## Sus scrofa PIGS GPI transamidase component PIG-S [I3LLF3]

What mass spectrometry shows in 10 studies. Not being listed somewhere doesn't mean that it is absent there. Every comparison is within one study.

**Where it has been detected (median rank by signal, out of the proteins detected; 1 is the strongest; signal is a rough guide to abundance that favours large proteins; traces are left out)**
anterior pituitary cells | #550 of 6400 (1 study)
pancreatic ductal organoids | #1700 of 8300 (1 study)
granulosa cells | #1500 of 3700 (2 studies, 550 to 2500)
endometrium | #2100 of 5100 (1 study)
caudate nucleus | #2600 of 5100 (1 study)
jejunum | #2400 of 3500 (1 study)
pancreas | #3800 of 6500 (2 studies, 3200 to 4500)
lung | #4000 of 6100 (1 study)